Gallus gallus F13A1 – Coagulation factor XIII A chain

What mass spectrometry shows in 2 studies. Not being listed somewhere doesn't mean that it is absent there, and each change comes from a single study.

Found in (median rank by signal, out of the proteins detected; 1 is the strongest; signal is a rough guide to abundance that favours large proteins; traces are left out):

  brain [no. 4100 of 6300 (1 study)]

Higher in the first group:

  chondrogenic micromass cultures from chicken embryonic limb bud chondroprogenitor cells | day 15 vs day 1 of chondrogenic culture | quantified only in Day 15 (n=3)
  chondrogenic micromass cultures from chicken embryonic limb bud chondroprogenitor cells | day 6 vs day 1 of chondrogenic culture | quantified only in Day 6 (n=3)